## Chlorocebus sabaeus RIC8A, RIC8 guanine nucleotide exchange factor A

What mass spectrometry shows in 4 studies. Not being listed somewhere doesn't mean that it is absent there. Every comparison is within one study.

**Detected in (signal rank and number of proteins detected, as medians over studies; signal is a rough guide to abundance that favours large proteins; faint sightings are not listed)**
  Vero E6 cells; rank 2000 of 5100 (2 studies, 710 to 3300)
  COS-7 cells; rank 2700 of 7900 (1 study)
  Vero E6 cells (Chlorocebus sabaeus with Severe acute respiratory syndrome coronavirus 2); rank 2700 of 4400 (3 studies, 630 to 3000)